Title: TCDM_11532 (C3H1-type domain-containing protein) in Trypanosoma cruzi

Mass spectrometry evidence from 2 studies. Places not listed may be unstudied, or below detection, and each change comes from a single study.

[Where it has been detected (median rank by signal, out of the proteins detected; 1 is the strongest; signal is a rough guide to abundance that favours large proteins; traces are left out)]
cultured cells  #650 of 3400 (2 studies, 580 to 710)
cultured cells (Trypanosoma cruzi with Rattus norvegicus)  #640 of 3100 (1 study)

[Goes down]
Trypanosoma cruzi Sylvio X10 metacyclic trypomastigotes purified from culture vs Trypanosoma cruzi Sylvio X10 epimastigotes from axenic culture | metacyclic trypomastigotes vs epimastigotes | 1.9x (n=4)
Trypanosoma cruzi Sylvio X10 cell culture-derived trypomastigotes from infected H9-C2 cardiomyocyte cultures vs Trypanosoma cruzi Sylvio X10 epimastigotes from axenic culture | cell-derived trypomastigotes vs epimastigotes | 1.3x (n=4)